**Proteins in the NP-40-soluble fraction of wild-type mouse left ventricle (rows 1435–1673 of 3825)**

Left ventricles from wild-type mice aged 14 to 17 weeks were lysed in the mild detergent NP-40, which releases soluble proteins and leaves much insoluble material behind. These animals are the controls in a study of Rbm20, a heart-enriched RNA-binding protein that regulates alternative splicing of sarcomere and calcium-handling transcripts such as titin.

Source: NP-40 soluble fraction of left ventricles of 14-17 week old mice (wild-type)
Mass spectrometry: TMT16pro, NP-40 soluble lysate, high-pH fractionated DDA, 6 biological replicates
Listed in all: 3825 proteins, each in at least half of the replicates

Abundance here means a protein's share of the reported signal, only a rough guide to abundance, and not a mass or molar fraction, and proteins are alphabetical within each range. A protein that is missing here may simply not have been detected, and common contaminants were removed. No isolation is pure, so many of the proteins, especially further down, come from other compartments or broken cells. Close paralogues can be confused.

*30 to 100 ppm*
ATP-binding cassette sub-family C member 9 (Abcc9): usual location: membrane
Palmitoyl-protein thioesterase ABHD10, mitochondrial (Abhd10): usual location: mitochondrion
Acetyl-coenzyme A synthetase, cytoplasmic (Acss2): usual location: cytoplasm and cytosol
Actin-like protein 6A (Actl6a): usual location: nucleus
Alpha-centractin (Actr1a): usual location: cytoplasm and cytoskeleton
N-acyl-aromatic-L-amino acid amidohydrolase (carboxylate-forming) (Acy3): usual location: apical cell membrane and cytoplasm
AarF domain-containing protein kinase 1 (Adck1): usual location: mitochondrion
Afadin (Afdn): usual location: cell junction and adherens junction
Alkyldihydroxyacetonephosphate synthase, peroxisomal (Agps): usual location: peroxisome
Aldo-keto reductase family 1 member A1 (Akr1a1): usual location: cytoplasm and cytosol
RAC-beta serine/threonine-protein kinase (Akt2): usual location: cytoplasm and nucleus
4-trimethylaminobutyraldehyde dehydrogenase (Aldh9a1): usual location: cytoplasm and cytosol
AMP deaminase 3 (Ampd3)
Apoptosis inhibitor 5 (Api5): usual location: nucleus and cytoplasm
ADP-ribosylation factor 5 (Arf5): usual location: Golgi and cytoplasm
ADP-ribosylation factor GTPase-activating protein 2 (Arfgap2): usual location: cytoplasm and Golgi
Acid ceramidase (Asah1): usual location: lysosome and secreted
Argininosuccinate lyase (Asl)
Atlastin-3 (Atl3): usual location: endoplasmic reticulum
Plasma membrane calcium-transporting ATPase 1 (Atp2b1): usual location: cell membrane and basolateral cell membrane
ATP synthase peripheral stalk subunit d, mitochondrial (Atp5pd): usual location: mitochondrion
V-type proton ATPase subunit B, brain isoform (Atp6v1b2): usual location: apical cell membrane and melanosome
V-type proton ATPase subunit E 1 (Atp6v1e1): usual location: apical cell membrane and cytoplasmic vesicle
B-cell receptor-associated protein 29 (Bcap29): usual location: endoplasmic reticulum
Mitochondrial chaperone BCS1 (Bcs1l): usual location: mitochondrion
BCL2/adenovirus E1B 19 kDa protein-interacting protein 2 (Bnip2): usual location: cytoplasm and perinuclear region
Lys-63-specific deubiquitinase BRCC36 (Brcc3): usual location: nucleus and cytoplasm
Complement component C6 (C6): usual location: secreted and target cell membrane
Calmodulin-1 (Calm1): usual location: cytoplasm and cytoskeleton
Macrophage-capping protein (Capg): usual location: nucleus and cytoplasm
Caprin-1 (Caprin1): usual location: cytoplasm and cytoplasmic ribonucleoprotein granule
Charged multivesicular body protein 2a (Chmp2a): usual location: late endosome membrane and cytoplasm
CDGSH iron-sulfur domain-containing protein 3, mitochondrial (Cisd3): usual location: mitochondrion
Collagen alpha-6(VI) chain (Col6a6): usual location: secreted and extracellular space
Coronin-1A (Coro1a): usual location: cytoplasm and cytoskeleton
Copine-1 (Cpne1): usual location: nucleus and cytoplasm
Cysteine-rich protein 2 (Crip2)
Quinone oxidoreductase (Cryz): usual location: cytoplasm
Cullin-7 (Cul7): usual location: cytoplasm and cytoskeleton
Cytoplasmic FMR1-interacting protein 1 (Cyfip1): usual location: cytoplasm and perinuclear region
Cytohesin-1 (Cyth1): usual location: cell membrane and cytoplasm
DDB1- and CUL4-associated factor 8 (Dcaf8): usual location: nucleus and cytoplasm
Dephospho-CoA kinase domain-containing protein (Dcakd)
Dynactin subunit 4 (Dctn4): usual location: cytoplasm and cytoskeleton
Nucleolar RNA helicase 2 (Ddx21): usual location: nucleus and nucleolus
Density-regulated protein (Denr): usual location: cytoplasm
ATP-dependent RNA helicase A (Dhx9): usual location: nucleus and nucleoplasm
DnaJ homolog subfamily C member 3 (Dnajc3): usual location: endoplasmic reticulum
Dipeptidyl peptidase 9 (Dpp9): usual location: cytoplasm and cytosol
Developmentally-regulated GTP-binding protein 1 (Drg1): usual location: nucleus and cytoplasm
Developmentally-regulated GTP-binding protein 2 (Drg2): usual location: nucleus and cytoplasm
Cytoplasmic dynein 1 light intermediate chain 1 (Dync1li1): usual location: cytoplasm and chromosome
Cytoplasmic dynein 1 light intermediate chain 2 (Dync1li2): usual location: cytoplasm and cytoskeleton
Nondiscriminating glutamyl-tRNA synthetase EARS2, mitochondrial (Ears2): usual location: mitochondrion
Endothelial differentiation-related factor 1 (Edf1): usual location: cytoplasm and nucleus
Egl nine homolog 1 (Egln1): usual location: cytoplasm and nucleus
Peroxisomal bifunctional enzyme (Ehhadh): usual location: peroxisome
Translation initiation factor eIF2B subunit alpha (Eif2b1): usual location: cytoplasm and cytosol
Translation initiation factor eIF2B subunit beta (Eif2b2): usual location: cytoplasm and cytosol
Eukaryotic translation initiation factor 3 subunit E (Eif3e): usual location: cytoplasm and nucleus
Eukaryotic translation initiation factor 3 subunit F (Eif3f): usual location: cytoplasm
Protein enabled homolog (Enah): usual location: cytoplasm and cytoskeleton
Gamma-enolase (Eno2): usual location: cytoplasm and cell membrane
Endoplasmic reticulum aminopeptidase 1 (Erap1): usual location: endoplasmic reticulum
Persulfide dioxygenase ETHE1, mitochondrial (Ethe1): usual location: cytoplasm and nucleus
Exocyst complex component 1 (Exoc1): usual location: midbody and midbody ring
Coagulation factor X (F10): usual location: secreted
Oxaloacetate tautomerase FAHD1, mitochondrial (Fahd1): usual location: mitochondrion and cytoplasm
FAST kinase domain-containing protein 2, mitochondrial (Fastkd2): usual location: mitochondrion
Fibulin-1 (Fbln1): usual location: secreted and extracellular space
Flavin-containing monooxygenase 1 (Fmo1): usual location: endoplasmic reticulum
Ferritin heavy chain (Fth1): usual location: cytoplasm and cytoplasmic vesicle
FUN14 domain-containing protein 2 (Fundc2): usual location: mitochondrion and nucleus
Friend virus susceptibility protein 1 (Fv1)
N-acetylgalactosamine kinase (Galk2)
Golgi-specific brefeldin A-resistance guanine nucleotide exchange factor 1 (Gbf1): usual location: Golgi and endoplasmic reticulum
Glutamate--cysteine ligase regulatory subunit (Gclm)
ATPase GET3 (Get3): usual location: cytoplasm and endoplasmic reticulum
GTPase IMAP family member 4 (Gimap4): usual location: cytoplasm and cytosol
Glutaminase kidney isoform, mitochondrial (Gls): usual location: mitochondrion and cytoplasm
Golgi phosphoprotein 3 (Golph3): usual location: Golgi and mitochondrion
Gephyrin (Gphn): usual location: postsynaptic cell membrane and cell membrane
Glyoxylate reductase/hydroxypyruvate reductase (Grhpr)
Translation factor Guf1, mitochondrial (Guf1): usual location: mitochondrion
Interferon-induced very large GTPase 1 (Gvin1): usual location: cytoplasm and cytosol
Very-long-chain (3R)-3-hydroxyacyl-CoA dehydratase 3 (Hacd3): usual location: endoplasmic reticulum
Holocytochrome c-type synthase (Hccs): usual location: mitochondrion and membrane
Hepatoma-derived growth factor-related protein 2 (Hdgfl2): usual location: cytoplasm and nucleus
Hydroxymethylglutaryl-CoA lyase, mitochondrial (Hmgcl): usual location: mitochondrion and peroxisome
Non-histone chromosomal protein HMG-14 (Hmgn1): usual location: nucleus and cytoplasm
Heterogeneous nuclear ribonucleoprotein A/B (Hnrnpab): usual location: nucleus and cytoplasm
Hypoxanthine-guanine phosphoribosyltransferase (Hprt1): usual location: cytoplasm
Heat shock protein beta-6 (Hspb6): usual location: cytoplasm and nucleus
Immunoglobulin heavy variable V1-23 (Ighv1-23)
Isochorismatase domain-containing protein 2A (Isoc2a): usual location: cytoplasm and nucleus
Inositol-3-phosphate synthase 1 (Isyna1): usual location: cytoplasm
Ketohexokinase (Khk)
Importin subunit alpha-3 (Kpna4): usual location: cytoplasm and nucleus
Endoribonuclease LACTB2 (Lactb2): usual location: mitochondrion
Glutathione S-transferase LANCL1 (Lancl1): usual location: cytoplasm and cell membrane
Hormone-sensitive lipase (Lipe): usual location: cell membrane and membrane
Lipopolysaccharide-responsive and beige-like anchor protein (Lrba): usual location: cell membrane and endoplasmic reticulum
Putative RNA-binding protein Luc7-like 2 (Luc7l2): usual location: nucleus and nucleoplasm
Cation-dependent mannose-6-phosphate receptor (M6pr): usual location: lysosome
Microtubule-associated protein 1B (Map1b): usual location: cytoplasm and cytoskeleton
Serine/threonine-protein kinase MARK2 (Mark2): usual location: cell membrane and lateral cell membrane
MAP/microtubule affinity-regulating kinase 3 (Mark3): usual location: cell membrane and cell projection
Methionine aminopeptidase 1 (Metap1): usual location: cytoplasm
Lactadherin (Mfge8): usual location: membrane and secreted
[F-actin]-monooxygenase MICAL1 (Mical1): usual location: cytoplasm and cytoskeleton
Corrinoid adenosyltransferase MMAB (Mmab): usual location: mitochondrion
Myeloid cell nuclear differentiation antigen-like protein (Mndal): usual location: nucleus
MOB-like protein phocein (Mob4): usual location: cytoplasm and perinuclear region
Mannose-6-phosphate isomerase (Mpi): usual location: cytoplasm
Large ribosomal subunit protein bL28m (Mrpl28): usual location: mitochondrion
Large ribosomal subunit protein mL39 (Mrpl39): usual location: mitochondrion
Large ribosomal subunit protein uL4m (Mrpl4): usual location: mitochondrion
Large ribosomal subunit protein mL45 (Mrpl45): usual location: mitochondrion
Small ribosomal subunit protein uS11m (Mrps11): usual location: mitochondrion
Small ribosomal subunit protein mS23 (Mrps23): usual location: mitochondrion
Ribosome-recycling factor, mitochondrial (Mrrf): usual location: mitochondrion
Mitochondrial fission process protein 1 (Mtfp1): usual location: mitochondrion
Myeloid-associated differentiation marker (Myadm): usual location: membrane
Myosin, heavy polypeptide 13, skeletal muscle (Myh13)
Myotilin (Myot): usual location: cell membrane and sarcolemma
Ribosome quality control complex subunit NEMF (Nemf): usual location: cytoplasm and cytosol
Peptide-N(4)-(N-acetyl-beta-glucosaminyl)asparagine amidase (Ngly1): usual location: cytoplasm
Nidogen-2 (Nid2): usual location: secreted and extracellular space
Nucleolar and coiled-body phosphoprotein 1 (Nolc1): usual location: nucleus and nucleolus
Probable aminopeptidase NPEPL1 (Npepl1)
NEDD8 ultimate buster 1 (Nub1): usual location: nucleus
NAD(P)H pyrophosphatase NUDT13, mitochondrial (Nudt13): usual location: mitochondrion
Bis(5'-nucleosyl)-tetraphosphatase [asymmetrical] (Nudt2)
Nucleoside diphosphate-linked moiety X motif 6 (Nudt6): usual location: cytoplasm and nucleus
Peroxisomal coenzyme A diphosphatase NUDT7 (Nudt7): usual location: peroxisome
Deubiquitinase OTUD6B (Otud6b)
Protein PALS2 (Pals2): usual location: membrane
Peptidyl-glycine alpha-amidating monooxygenase (Pam): usual location: cytoplasmic vesicle and secretory vesicle membrane
Protein mono-ADP-ribosyltransferase PARP9 (Parp9): usual location: cytoplasm and cytosol
Alpha-parvin (Parva): usual location: cell junction and focal adhesion
Pre-B-cell leukemia transcription factor-interacting protein 1 (Pbxip1): usual location: cytoplasm and cytoskeleton
Ethanolamine-phosphate cytidylyltransferase (Pcyt2)
cGMP-dependent 3',5'-cyclic phosphodiesterase (Pde2a): usual location: cytoplasm and mitochondrion
Sister chromatid cohesion protein PDS5 homolog A (Pds5a): usual location: nucleus
Sister chromatid cohesion protein PDS5 homolog B (Pds5b): usual location: nucleus
Glycerol-3-phosphate phosphatase (Pgp)
Phosphatidylinositol 3-kinase regulatory subunit alpha (Pik3r1)
Phosphatidylinositol 5-phosphate 4-kinase type-2 beta (Pip4k2b): usual location: endoplasmic reticulum and cell membrane
Phosphatidylinositol 5-phosphate 4-kinase type-2 gamma (Pip4k2c): usual location: endoplasmic reticulum and cytoplasm
Pyruvate kinase PKLR (Pklr)
1-phosphatidylinositol 4,5-bisphosphate phosphodiesterase delta-1 (Plcd1)
1-phosphatidylinositol 4,5-bisphosphate phosphodiesterase gamma-1 (Plcg1): usual location: cell projection and lamellipodium
Periostin (Postn): usual location: Golgi and secreted
Inorganic pyrophosphatase 2, mitochondrial (Ppa2): usual location: mitochondrion
Phosphopantothenate--cysteine ligase (Ppcs)
Protein phosphatase 1F (Ppm1f)
Serine/threonine-protein phosphatase PP1-alpha catalytic subunit (Ppp1ca): usual location: cytoplasm and nucleus
Serine/threonine-protein phosphatase 2A 56 kDa regulatory subunit (Ppp2r5d)
Serine/threonine-protein phosphatase 2B catalytic subunit gamma isoform (Ppp3cc): usual location: mitochondrion
cAMP-dependent protein kinase catalytic subunit beta (Prkacb): usual location: cytoplasm and cell membrane
cGMP-dependent protein kinase 1 (Prkg1): usual location: cytoplasm
Pre-mRNA-processing factor 6 (Prpf6): usual location: nucleus and nucleoplasm
Phosphoribosyl pyrophosphate synthase-associated protein 1 (Prpsap1)
Protein PRRC2C (Prrc2c): usual location: cytoplasm and stress granule
Exopolyphosphatase PRUNE1 (Prune1): usual location: cytoplasm and nucleus
Proteasome subunit beta type-1 (Psmb1): usual location: cytoplasm and nucleus
Proteasome subunit beta type-3 (Psmb3): usual location: cytoplasm and nucleus
Proteasome subunit beta type-7 (Psmb7): usual location: cytoplasm and nucleus
26S proteasome non-ATPase regulatory subunit 4 (Psmd4)
26S proteasome non-ATPase regulatory subunit 5 (Psmd5)
Proteasome activator complex subunit 2 (Psme2)
Proteasome activator complex subunit 4 (Psme4): usual location: cytoplasm and cytosol
Prostaglandin E synthase 2 (Ptges2): usual location: Golgi and nucleus
Prostaglandin F2 receptor negative regulator (Ptgfrn): usual location: endoplasmic reticulum and Golgi
Serine/threonine-protein phosphatase 2A activator (Ptpa): usual location: cytoplasm and nucleus
UPF0598 protein C8orf82 homolog (Q8VE95)
Glutamyl-tRNA(Gln) amidotransferase subunit A, mitochondrial (Qrsl1): usual location: mitochondrion
Ras-related protein Rab-33A (Rab33a): usual location: cell membrane
Ras-related protein Rab-35 (Rab35): usual location: cell membrane and membrane
Ras-related protein Rap-1b (Rap1b): usual location: cell membrane and cytoplasm
RNA-binding protein 20 (Rbm20): usual location: nucleus and cytoplasm
CapZ-interacting protein (Rcsd1)
Raftlin (Rftn1): usual location: cell membrane and cytoplasm
Rho-related GTP-binding protein RhoC (Rhoc): usual location: cell membrane and cleavage furrow
Large ribosomal subunit protein eL31 (Rpl31): usual location: cytoplasm
Large ribosomal subunit protein eL38 (Rpl38): usual location: cytoplasm
Small ribosomal subunit protein eS21 (Rps21): usual location: cytoplasm and cytosol
Small ribosomal subunit protein uS4 (Rps9): usual location: cytoplasm and nucleus
Ras-related GTP-binding protein A (Rraga): usual location: cytoplasm and nucleus
Reticulon-3 (Rtn3): usual location: endoplasmic reticulum and Golgi
Serine--tRNA ligase, mitochondrial (Sars2): usual location: mitochondrion
SEC14-like protein 2 (Sec14l2): usual location: cytoplasm and nucleus
Septin-2 (Septin2): usual location: cytoplasm and cytoskeleton
Leukocyte elastase inhibitor (Serpinb9)
Plasma protease C1 inhibitor (Serping1): usual location: secreted
Actin-histidine N-methyltransferase (Setd3): usual location: cytoplasm and nucleus
Splicing factor 3B subunit 1 (Sf3b1): usual location: nucleus
NAD-dependent protein deacetylase sirtuin-2 (Sirt2): usual location: nucleus and cytoplasm
Superkiller complex protein 8 (Skic8): usual location: nucleus and cytoplasm
SWI/SNF-related matrix-associated actin-dependent regulator of chromatin subfamily A member 4 (Smarca4): usual location: nucleus
Signal peptidase complex subunit 2 (Spcs2): usual location: endoplasmic reticulum
Mitochondrial inner membrane m-AAA protease component paraplegin (Spg7): usual location: mitochondrion
Sepiapterin reductase (Spr): usual location: cytoplasm
SPRY domain-containing protein 4 (Spryd4)
Signal recognition particle 14 kDa protein (Srp14): usual location: cytoplasm
Serine/arginine-rich splicing factor 5 (Srsf5): usual location: nucleus
Translocon-associated protein subunit gamma (Ssr3): usual location: endoplasmic reticulum
Hsc70-interacting protein (St13): usual location: cytoplasm
Striatin-interacting proteins 2 (Strip2): usual location: cytoplasm
Transforming acidic coiled-coil-containing protein 2 (Tacc2): usual location: cytoplasm and nucleus
TBC1 domain family member 4 (Tbc1d4): usual location: cytoplasm
Thyroid hormone receptor-associated protein 3 (Thrap3): usual location: nucleus and nucleoplasm
Transmembrane 9 superfamily member 2 (Tm9sf2): usual location: endosome membrane and Golgi
Voltage-gated monoatomic cation channel TMEM109 (Tmem109): usual location: nucleus and endoplasmic reticulum
Transmembrane protein 11, mitochondrial (Tmem11): usual location: mitochondrion
Trimeric intracellular cation channel type A (Tmem38a): usual location: sarcoplasmic reticulum membrane and nucleus
Serine/threonine-protein kinase TNNI3K (Tnni3k): usual location: nucleus and cytoplasm
Transportin-1 (Tnpo1): usual location: cytoplasm and nucleus
Mitochondrial import receptor subunit TOM34 (Tomm34): usual location: cytoplasm and mitochondrion
DNA topoisomerase 2-beta (Top2b): usual location: nucleus and nucleolus
DNA topoisomerase 3-beta-1 (Top3b)
Transformer-2 protein homolog beta (Tra2b): usual location: nucleus
E3 ubiquitin-protein ligase TRIM7 (Trim7): usual location: nucleus and cytoplasm
E3 ubiquitin-protein ligase TRIP12 (Trip12): usual location: nucleus and nucleoplasm
Thiosulfate sulfurtransferase (Tst): usual location: mitochondrion
Tetratricopeptide repeat protein 38 (Ttc38)
Alpha-taxilin (Txlna)
Thioredoxin reductase 3 (Txnrd3): usual location: cytoplasm and nucleus
Ubiquitin-associated protein 2-like (Ubap2l): usual location: nucleus and chromosome
E3 ubiquitin-protein ligase UBR3 (Ubr3): usual location: membrane
Ubiquitin carboxyl-terminal hydrolase 47 (Usp47): usual location: cytoplasm
Very low-density lipoprotein receptor (Vldlr): usual location: membrane and clathrin-coated pit
Vacuolar protein sorting-associated protein 26A (Vps26a): usual location: cytoplasm and endosome membrane
Serine/threonine-protein kinase WNK1 (Wnk1): usual location: cytoplasm and nucleus
Xin actin-binding repeat-containing protein 1 (Xirp1): usual location: cell junction and adherens junction
DNA repair protein XRCC1 (Xrcc1): usual location: nucleus and chromosome
Tyrosine--tRNA ligase, mitochondrial (Yars2): usual location: mitochondrion
Zinc finger CCCH type-containing 7B (Zc3h7b)
Zinc finger protein 330 (Znf330): usual location: nucleus and nucleolus